# SDF4 45 kDa calcium-binding protein in Homo sapiens (entries 1 to 246 of 984)

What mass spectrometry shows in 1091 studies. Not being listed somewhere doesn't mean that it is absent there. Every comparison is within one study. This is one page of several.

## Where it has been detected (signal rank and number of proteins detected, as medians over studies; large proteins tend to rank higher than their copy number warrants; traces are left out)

- sweat — no. 140 of 920 (2 studies, 140 to 150)
- Huh7 cells (Homo sapiens with MERS coronavirus) — no. 470 of 6900 (1 study)
- K029A cells — no. 500 of 6600 (1 study)
- tear fluid — no. 320 of 2700 (6 studies, 160 to 1000)
- MD55A3 cells — no. 640 of 7700 (1 study)
- tear fluid and conjunctival cells — no. 240 of 1100 (1 study)
- proximal tubular epithelial cells — no. 630 of 6400 (1 study)
- breast milk — no. 180 of 460 (1 study)
- Huh7 cells (Homo sapiens with Severe acute respiratory syndrome coronavirus 2) — no. 640 of 5900 (2 studies, 580 to 700)
- Calu-3 cells — no. 750 of 7400 (2 studies, 340 to 1200)
- valve interstitial cells — no. 760 of 7600 (1 study)
- Huh7 cells (Homo sapiens with SARS coronavirus) — no. 710 of 6500 (1 study)
- cancer cell lines — no. 750 of 6900 (2 studies, 410 to 1100)
- cartilage chondrocytes — no. 510 of 3100 (1 study)
- KYSE-270 cells — no. 830 of 8300 (1 study)
- mammary xenograft tumor (Homo sapiens with Mus musculus) — no. 840 of 8100 (1 study)
- BT-549 cells — no. 760 of 5900 (4 studies, 480 to 950)
- fibroblasts (Homo sapiens with Human betaherpesvirus 5) — no. 820 of 6900 (1 study)
- granulosa cells — no. 630 of 4000 (4 studies, 380 to 2200)
- GP2d cells — no. 800 of 6200 (1 study)
- pancreatic neuroendocrine neoplasm — no. 860 of 7000 (1 study)
- SaOS-2 cells — no. 760 of 5400 (2 studies, 350 to 1200)
- articular chondrocytes — no. 900 of 7200 (1 study)
- renal proximal tubular epithelial cells (Homo sapiens with BK polyomavirus) — no. 940 of 7500 (1 study)
- VL-17A cells — no. 850 of 6100 (1 study)
- Tig120 fibroblasts — no. 650 of 3500 (1 study)
- kidney tubular epithelial cells — no. 1100 of 9200 (1 study)
- vitreous humor — no. 270 of 600 (4 studies, 210 to 330)
- Huh7 cells — no. 930 of 6900 (13 studies, middle half 770 to 2000)
- hepatic stellate cells — no. 900 of 6400 (1 study)
- renal proximal tubular epithelial cells — no. 980 of 7500 (1 study)
- aqueous humor — no. 310 of 740 (6 studies, 200 to 380)
- SGBS preadipocytes — no. 590 of 2600 (1 study)
- cytotrophoblast progenitor cells — no. 630 of 2900 (1 study)
- Hs 578T cells — no. 880 of 5600 (2 studies, 730 to 1000)
- semen — no. 410 of 1300 (2 studies, 160 to 670)
- PEO1 cells — no. 930 of 6300 (1 study)
- hESC-derived organoids — no. 1000 of 7200 (1 study)
- cerebrospinal fluid — no. 350 of 870 (23 studies, middle half 290 to 450)
- OV231 cells — no. 1000 of 7200 (1 study)
- OMM2.3 cells — no. 700 of 3300 (1 study)
- pericytes (Homo sapiens with Severe acute respiratory syndrome coronavirus 2) — no. 1000 of 6500 (1 study)
- astrocytes (Homo sapiens with Human immunodeficiency virus 1 with Severe acute respiratory syndrome coronavirus 2) — no. 930 of 5600 (1 study)
- pericytes (Homo sapiens with Human immunodeficiency virus 1 with Severe acute respiratory syndrome coronavirus 2) — no. 1000 of 6500 (1 study)
- Calu-3 cells (Homo sapiens with Severe acute respiratory syndrome coronavirus 2) — no. 1100 of 7400 (4 studies, 630 to 2200)
- astrocytes (Homo sapiens with Severe acute respiratory syndrome coronavirus 2) — no. 950 of 5600 (1 study)
- meibomian gland carcinoma cells — no. 780 of 3800 (1 study)
- SF188 cells — no. 690 of 2800 (1 study)
- MEL202 R625G-DEG cells — no. 1200 of 7900 (1 study)
- coronary artery smooth muscle cells — no. 800 of 3600 (2 studies, 770 to 830)
- H4 cells — no. 960 of 5100 (1 study)
- nucleus pulposus — no. 390 of 830 (1 study)
- ERα-CALUX cells — no. 930 of 4700 (1 study)
- pancreatic cancer cell lines — no. 800 of 3500 (1 study)
- pheochromocytoma cells — no. 820 of 3600 (1 study)
- urothelial tumoroids — no. 850 of 3800 (1 study)
- AsPC-1 cells — no. 870 of 4000 (3 studies, 790 to 1900)
- stem cell-derived islets — no. 950 of 4700 (1 study)
- BLM cells — no. 1200 of 7700 (1 study)
- HFFF2 cells — no. 1100 of 6700 (1 study)
- GAMG cells — no. 1200 of 7000 (2 studies, 960 to 1400)
- 293T cells — no. 1200 of 7600 (1 study)
- pericytes — no. 1100 of 6500 (1 study)
- colorectal cancer organoids — no. 1100 of 6200 (3 studies, 600 to 2000)
- N/TERT-1 keratinocytes — no. 1200 of 6900 (1 study)
- 451Lu cells — no. 880 of 4000 (1 study)
- prostate cancer cells — no. 1200 of 7100 (3 studies, 1200 to 1800)
- iPSC-derived retinal pigment epithelium — no. 1200 of 7600 (1 study)
- iPSC-derived astrocytes (Homo sapiens with JC polyomavirus) — no. 1200 of 7600 (1 study)
- 3D intestinal model — no. 460 of 1100 (1 study)
- urine — no. 650 of 2100 (6 studies, 490 to 1300)
- inner annulus fibrosus — no. 440 of 970 (1 study)
- cortex-derived Silk-Ovarioids — no. 340 of 580 (1 study)
- GSC456 glioblastoma stem cells — no. 1200 of 7000 (1 study)
- dental pulp stem cells — no. 960 of 4400 (1 study)
- QH cells — no. 870 of 3500 (1 study)
- 293T cells (Homo sapiens with Severe acute respiratory syndrome coronavirus 2) — no. 1300 of 7600 (1 study)
- synovial fibroblasts — no. 940 of 4100 (2 studies, 400 to 1500)
- dermal lymphatic endothelial cells — no. 1000 of 4600 (1 study)
- RH36 cells — no. 970 of 4300 (1 study)
- mesenchymal stem cells — no. 1000 of 4800 (4 studies, 580 to 1500)
- myoblasts — no. 880 of 3400 (1 study)
- hTERT RPE-1 cells — no. 1300 of 7100 (3 studies, 960 to 1700)
- myoblasts (Homo sapiens with Zika virus) — no. 870 of 3300 (1 study)
- 1BR3-hTERT cells — no. 1300 of 7400 (1 study)
- SK-N-BE(2)-C cells — no. 1100 of 4700 (1 study)
- SK-MEL-28 cells — no. 1300 of 7000 (2 studies, 1200 to 1400)
- urothelial tumor cells — no. 940 of 3700 (1 study)
- Flp-In T-REx 293 cells — no. 1400 of 8300 (1 study)
- enteroids — no. 1200 of 6300 (1 study)
- A431 cells — no. 1400 of 7900 (3 studies, 1400 to 1600)
- cancer-associated fibroblasts — no. 1300 of 6700 (2 studies, 650 to 1900)
- Ewing sarcoma cells — no. 1300 of 7300 (1 study)
- cultured cancer cells — no. 1400 of 8300 (1 study)
- skin fibroblasts — no. 990 of 3900 (8 studies, middle half 880 to 1100)
- differentiated neural progenitor cells — no. 1200 of 5900 (1 study)
- gastric cancer cell lines — no. 1400 of 7500 (1 study)
- bone marrow mesenchymal stem cells — no. 1200 of 5500 (2 studies, 860 to 1500)
- aortic smooth muscle cells — no. 1200 of 5300 (1 study)
- ARPE-19 cells — no. 1300 of 6600 (2 studies, 710 to 1900)
- mesangial cells — no. 1300 of 6800 (1 study)
- osteoblasts — no. 1400 of 7100 (1 study)
- liver sinusoidal endothelial cells — no. 1300 of 6800 (1 study)
- foreskin fibroblasts — no. 1200 of 5100 (2 studies, 860 to 1500)
- saliva — no. 490 of 900 (3 studies, 320 to 510)
- H1975 cells — no. 900 of 3000 (1 study)
- SKOV3-IP1 cells — no. 1300 of 6300 (1 study)
- LNCaP AI cells — no. 1400 of 6700 (1 study)
- PC-3 cells — no. 1300 of 5800 (8 studies, middle half 1000 to 1400)
- Huh7 cells (Homo sapiens with Dengue virus) — no. 710 of 1800 (1 study)
- glioblastoma stem cells — no. 910 of 2900 (2 studies, 730 to 1100)
- RC-K8 cells — no. 1500 of 7800 (1 study)
- sputum — no. 740 of 1900 (2 studies, 670 to 810)
- colon goblet cells — no. 1400 of 6800 (1 study)
- iPSC-derived dopaminergic neurons — no. 1600 of 8800 (1 study)
- HUVEC-CS cells — no. 1300 of 5900 (1 study)
- SU.86.86 cells — no. 1500 of 7900 (1 study)
- H226 cells — no. 960 of 3100 (1 study)
- HFF-1 cells (Homo sapiens with Human betaherpesvirus 5) — no. 1200 of 5100 (1 study)
- TT cells — no. 1600 of 8100 (1 study)
- 22Rv1 cells — no. 1300 of 5600 (6 studies, 960 to 2700)
- Huh7 cells (Homo sapiens with Poliovirus) — no. 740 of 1800 (1 study)
- low-grade serous ovarian carcinoma cell lines — no. 1300 of 5500 (1 study)
- dermal fibroblasts — no. 1400 of 5700 (9 studies, middle half 990 to 2300)
- EBC-1 cells — no. 1300 of 5000 (2 studies, 800 to 1700)
- KBM-7 cells — no. 1600 of 7500 (1 study)
- A-498 cells — no. 1300 of 5300 (2 studies)
- Mast97 cells — no. 1700 of 8700 (1 study)
- fibroblasts — no. 1500 of 6800 (5 studies, 890 to 2400)
- Caki-2 cells — no. 1100 of 3300 (1 study)
- choroid plexus organoids — no. 1500 of 6300 (1 study)
- BeWo b30 cells — no. 1200 of 4000 (1 study)
- bile duct — no. 1300 of 4600 (1 study)
- fibroblasts (Homo sapiens with Murine respirovirus) — no. 1600 of 7300 (1 study)
- HFFF-TERT fibroblasts — no. 1500 of 6900 (2 studies, 1100 to 2000)
- ACHN cells — no. 1100 of 3400 (1 study)
- HFF-1 cells — no. 1600 of 7200 (2 studies, 1100 to 2100)
- testicular peritubular cells — no. 950 of 2600 (2 studies, 630 to 1300)
- NCM460 cells — no. 690 of 1300 (1 study)
- AMO-1 cells — no. 1400 of 5300 (1 study)
- osteosarcoma cells — no. 1600 of 7100 (1 study)
- LP-1 cells — no. 1700 of 8100 (1 study)
- LNCaP cells — no. 1300 of 5000 (8 studies, middle half 920 to 1600)
- blood outgrowth endothelial cells — no. 1700 of 8300 (1 study)
- cholangiocytes — no. 1600 of 7500 (1 study)
- HUVEC — no. 1400 of 5400 (6 studies, 970 to 2300)
- lentoid bodies — no. 1800 of 8700 (1 study)
- RCC4 cells — no. 1500 of 6300 (1 study)
- 3D intestinal model (Homo sapiens with Entamoeba histolytica) — no. 670 of 1200 (1 study)
- SW48 cells — no. 1100 of 3400 (1 study)
- SNU-C5 cells (Homo sapiens with Escherichia coli) — no. 1800 of 9100 (1 study)
- bone marrow stromal stem cells — no. 1200 of 3700 (1 study)
- SK-N-SH cells (Homo sapiens with Severe acute respiratory syndrome coronavirus 2) — no. 1300 of 4600 (1 study)
- LS180 cells — no. 2000 of 11000 (1 study)
- amniotic fluid cells — no. 810 of 1800 (3 studies, 720 to 1100)
- bone marrow mesenchymal stromal cells — no. 1400 of 4800 (2 studies, 1100 to 1600)
- bladder cancer cell lines — no. 1400 of 4900 (1 study)
- SNU-C5 cells — no. 1700 of 8000 (1 study)
- NP/inner annulus fibrosus — no. 620 of 990 (1 study)
- MCF7 and T47D cells — no. 1700 of 7400 (1 study)
- bone marrow mesenchymal progenitor cells — no. 1200 of 3500 (1 study)
- T2 cells — no. 1400 of 4700 (1 study)
- OE33 cells — no. 1300 of 4600 (2 studies, 1200 to 1500)
- SNU-423 cells — no. 1600 of 6600 (1 study)
- HMC3 cells — no. 1800 of 8100 (2 studies, 1500 to 2100)
- KM12L4a cells — no. 1500 of 5600 (1 study)
- NCI-H838 cells — no. 1100 of 3100 (1 study)
- OV81.2 cells — no. 1700 of 7200 (1 study)
- HCT-15 cells — no. 1600 of 5900 (2 studies, 420 to 2700)
- HepG2 cells — no. 1500 of 5800 (21 studies, middle half 1100 to 2400)
- A549 cells (Homo sapiens with Human adenovirus C serotype 5) — no. 1500 of 5600 (1 study)
- Caki-1 cells — no. 950 of 2200 (3 studies, 700 to 1200)
- HaCaT cells (Homo sapiens with Human alphaherpesvirus 1) — no. 1500 of 5800 (1 study)
- U937 cells — no. 1500 of 5400 (6 studies, 1300 to 2000)
- IMR-90 cells — no. 1800 of 7500 (1 study)
- iPSC-derived myoblasts — no. 1600 of 5700 (1 study)
- glioma stem cells — no. 1900 of 8500 (2 studies, 940 to 2900)
- KCNR cells — no. 1900 of 8700 (1 study)
- SW1990 cells — no. 1700 of 7000 (1 study)
- HK-2 cells (Homo sapiens with Severe acute respiratory syndrome coronavirus 2) — no. 1400 of 4300 (1 study)
- A549 cells — no. 1600 of 6300 (26 studies, middle half 1300 to 2100)
- aortic endothelial cells — no. 1600 of 6100 (2 studies, 1200 to 2100)
- SK-BR-3 cells — no. 1600 of 5700 (2 studies, 850 to 2300)
- C3A cells — no. 1200 of 3400 (1 study)
- HPNE cells — no. 1500 of 4900 (1 study)
- luminal progenitor cells — no. 1600 of 5800 (1 study)
- MIA PaCa-2 cells — no. 1600 of 5600 (10 studies, middle half 1300 to 1900)
- sperm — no. 1500 of 5000 (5 studies, 1000 to 2700)
- KGN cells — no. 1300 of 4100 (3 studies, 770 to 1700)
- MAST109 cells — no. 2000 of 8700 (1 study)
- SCC61 cells — no. 1200 of 3300 (1 study)
- Capan-2 cells — no. 1000 of 2400 (3 studies, 880 to 1300)
- testis — no. 1600 of 5700 (1 study)
- U251 cells — no. 1600 of 5400 (3 studies, 760 to 2200)
- RD cells — no. 1900 of 7700 (2 studies, 1500 to 2200)
- metastatic pancreatic ductal adenocarcinoma tumor — no. 1800 of 7000 (1 study)
- MDA-MB-468 cells — no. 1600 of 5600 (5 studies, 890 to 2300)
- OMM2.5 cells — no. 1200 of 3400 (1 study)
- Caco-2 cells (Homo sapiens with Severe acute respiratory syndrome coronavirus 2) — no. 1600 of 5200 (3 studies, 1300 to 1600)
- colon organoids — no. 1900 of 7500 (1 study)
- MDA-MB-415 cells — no. 1400 of 4000 (1 study)
- SNU-387 cells — no. 1700 of 6300 (2 studies, 1600 to 1800)
- A549-hACE2 cells — no. 1800 of 6700 (1 study)
- Hep3B2.1-7 cells — no. 1800 of 6600 (1 study)
- KM12C cells — no. 1800 of 6800 (1 study)
- trophectoderm stem cells — no. 1200 of 3000 (1 study)
- hTERT-BJ-5ta fibroblasts — no. 1100 of 2300 (1 study)
- HaCaT cells — no. 1700 of 5800 (5 studies, 1100 to 2800)
- myospheres — no. 1100 of 2500 (1 study)
- uterine fluid — no. 1100 of 2400 (1 study)
- HFFF-TERT fibroblasts (Homo sapiens with Vaccinia virus) — no. 1800 of 6900 (2 studies, 1300 to 2400)
- 786-O cells — no. 1000 of 2200 (1 study)
- NB1 cells — no. 2000 of 8300 (2 studies, 1300 to 2700)
- midbrain organoids — no. 1700 of 6300 (1 study)
- colon — no. 1500 of 4400 (3 studies, 960 to 2700)
- coronary artery endothelial cells — no. 1400 of 3900 (4 studies, 1100 to 2600)
- SK-N-SH cells — no. 1300 of 3300 (1 study)
- intestine — no. 1000 of 2200 (1 study)
- bronchoalveolar lavage fluid — no. 1300 of 3300 (2 studies, 560 to 2000)
- HPAF-II cells — no. 1200 of 2700 (3 studies, 1100 to 1200)
- liver endothelial cells — no. 2000 of 8400 (1 study)
- A549-hACE2 cells (Homo sapiens with Severe acute respiratory syndrome coronavirus 2) — no. 1800 of 6700 (1 study)
- skeletal muscle myotubes — no. 1300 of 3300 (1 study)
- AC16 cells (Homo sapiens with Severe acute respiratory syndrome coronavirus 2) — no. 1500 of 4400 (1 study)
- outer annulus fibrosus — no. 870 of 1500 (1 study)
- induced hepatocytes — no. 1700 of 5900 (1 study)
- SUM159PT cells — no. 1700 of 5600 (5 studies, 880 to 2400)
- 1411H cells — no. 1000 of 2100 (1 study)
- HAP1 cells — no. 1900 of 7100 (11 studies, middle half 1700 to 2500)
- HPAC cells — no. 1500 of 4300 (2 studies, 1200 to 1800)
- UPMM3 cells — no. 1300 of 3200 (1 study)
- adipose-derived stem cells — no. 1300 of 3100 (1 study)
- SUIT-2 cells — no. 1100 of 2300 (2 studies, 1000 to 1200)
- LN-18 cells — no. 1100 of 2300 (1 study)
- MCF-7 cells — no. 1800 of 6400 (21 studies, middle half 1700 to 2500)
- MO3.13 cells — no. 1000 of 2000 (3 studies, 1000 to 1200)
- SCC-25 cells — no. 1300 of 3300 (1 study)
- kidney endothelial cells — no. 2100 of 8500 (1 study)
- Hs 766T cells — no. 1100 of 2400 (2 studies, 910 to 1400)
- cardiac endothelial cells — no. 2200 of 8400 (1 study)
- BT-20 cells — no. 1800 of 6000 (2 studies, 1600 to 2100)
- jejunal enterocytes — no. 1800 of 6200 (1 study)
- RKO cells — no. 1900 of 6500 (6 studies, 1400 to 2200)
- glioblastoma cells — no. 2000 of 7200 (3 studies, 1400 to 2600)
- liver spheroids — no. 1800 of 5900 (1 study)
- pancreatic cancer cells — no. 2000 of 7000 (2 studies, 1600 to 2300)